Rattus norvegicus Slk – STE20-like serine/threonine-protein kinase

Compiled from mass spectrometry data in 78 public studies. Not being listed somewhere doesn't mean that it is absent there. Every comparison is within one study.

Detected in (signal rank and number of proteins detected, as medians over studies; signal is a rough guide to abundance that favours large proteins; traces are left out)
- INS-1 cells  no. 610 of 5000 (1 study)
- lateral septum  no. 530 of 3800 (1 study)
- neurointermediate lobe of pituitary  no. 800 of 7400 (2 studies, 650 to 950)
- INS-1 832/13 cells  no. 590 of 3200 (1 study)
- C6 cells  no. 390 of 1300 (1 study)
- heart ventricle  no. 530 of 2100 (1 study)
- NR8383 cells  no. 790 of 3700 (2 studies, 730 to 850)
- medial prefrontal cortex  no. 880 of 4500 (1 study)
- R28 cells  no. 850 of 4200 (1 study)
- INS-1E cells  no. 1100 of 6300 (2 studies, 850 to 1300)
- PC12 cells  no. 870 of 3600 (3 studies, 550 to 1700)
- glomerulus  no. 1200 of 6200 (1 study)
- left atrium  no. 1200 of 5600 (1 study)
- lung  no. 1200 of 5100 (3 studies, 1000 to 1500)
- medial amygdala  no. 1100 of 4500 (1 study)
- right atrium  no. 1300 of 5700 (1 study)
- primitive heart tube  no. 1500 of 7100 (1 study)
- cerebral cortex  no. 1100 of 3900 (1 study)
- heart left ventricle  no. 1000 of 3300 (4 studies, 550 to 2100)
- astrocytes  no. 1100 of 3700 (1 study)
- cardiomyocytes  no. 1200 of 4000 (3 studies, 530 to 1700)
- frontal cortex  no. 1400 of 5800 (2 studies, 740 to 2100)
- left ventricle  no. 1500 of 5400 (1 study)
- cardiac fibroblasts  no. 1100 of 2800 (1 study)
- blood  no. 800 of 1400 (1 study)
- hippocampus  no. 1400 of 4400 (9 studies, middle half 1300 to 1800)
- right ventricle  no. 1600 of 5300 (1 study)
- heart primordium  no. 1900 of 7200 (1 study)
- kidney  no. 1800 of 6200 (4 studies, 1500 to 2600)
- nucleus accumbens  no. 1800 of 5900 (2 studies, 690 to 2900)
- submandibular gland  no. 1600 of 4700 (1 study)
- neocortex  no. 1400 of 3300 (1 study)
- brain  no. 1400 of 3400 (6 studies, 1100 to 2500)
- cultured neuronal cells  no. 1900 of 6300 (1 study)
- spinal cord  no. 2000 of 6200 (3 studies, 1800 to 4000)
- kidney tubules  no. 2000 of 5900 (1 study)
- cerebellum molecular layer  no. 1900 of 5100 (1 study)
- spleen  no. 1400 of 2600 (1 study)
- skeletal muscle  no. 1600 of 3400 (1 study)
- urine  no. 1200 of 1900 (1 study)
- cardiomyocyte-neuron co-culture  no. 1400 of 2500 (1 study)
- cortical neurons  no. 2000 of 4700 (1 study)
- heart  no. 2000 of 4600 (5 studies, 820 to 2300)
- visual cortex  no. 1300 of 1900 (1 study)
- thymus  no. 1900 of 3800 (1 study)
- spermatocytes  no. 2000 of 4300 (1 study)
- cerebellar white matter  no. 2300 of 4900 (1 study)
- liver  no. 2100 of 3600 (6 studies, 1300 to 3000)
- spermatids  no. 2300 of 4200 (1 study)
- Sertoli cells  no. 2400 of 4400 (1 study)
- bone marrow mesenchymal stromal cells  no. 3100 of 7300 (1 study)
- testis  no. 2700 of 5600 (1 study)
- trigeminal ganglion  no. 2600 of 4800 (1 study)
- RCS cells  no. 2400 of 3400 (1 study)

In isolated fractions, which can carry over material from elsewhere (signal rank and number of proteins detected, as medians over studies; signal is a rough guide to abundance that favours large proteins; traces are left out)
- INS-1E cells, cytoplasm  no. 550 of 6800 (1 study)
- cultured neurons, membranes  no. 410 of 2300 (1 study)
- frontal cortex, synaptosomes  no. 860 of 6700 (1 study)
- hippocampus, synaptoneurosomes  no. 770 of 3800 (1 study)
- L6 myoblasts, membranes  no. 1000 of 6200 (1 study)
- brain, synaptic vesicles  no. 890 of 3200 (1 study)

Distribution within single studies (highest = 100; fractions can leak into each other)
- lung 100, brain 71, spleen 47, kidney 46, down to testis 23
- lung 100, skeletal muscle 62, kidney 49, testis 33
- fractions of INS-1E cells: cytoplasm 100, whole 26, membranes 2, nucleus 2

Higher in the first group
- 7-day myotubes vs undifferentiated myoblasts — membrane-enriched fraction of rat L6 myoblast cell line differentiated into myotubes — 1.4x (n=3)

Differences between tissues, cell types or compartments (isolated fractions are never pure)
- cytoplasm vs total lysate — Rattus norvegicus INS-1E cells — 2.9x higher (n=3)
- membrane fraction vs total lysate — Rattus norvegicus INS-1E cells — 14x lower (n=3)
- nucleus vs total lysate — Rattus norvegicus INS-1E cells — 16x lower (n=3)
- tubules vs glomeruli, after ex vivo perifusion — Rattus norvegicus — 2.1x lower (n=3)
- liver vs brain — Rattus norvegicus — 2.7x lower (n=8, technical repeats)
- lung vs kidney — Rattus norvegicus — 1.9x higher (n=4)

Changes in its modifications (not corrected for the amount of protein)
- S354 phosphorylation (O08815): aripiprazole vs untreated — differentiated rat L6 myotubes — 2.1x lower (n=4)
- S645 phosphorylation (O08815): hyperosmotic stress vs untreated — differentiated rat L6 myotubes — 2.3x lower (n=3)
- S649 phosphorylation (O08815): hyperosmotic stress vs untreated — differentiated rat L6 myotubes — 2.3x lower (n=3)
- S778 phosphorylation (O08815): cyclosporine A (3 days) vs saline vehicle — kidney of Wistar rats — 1.7x higher (n=4)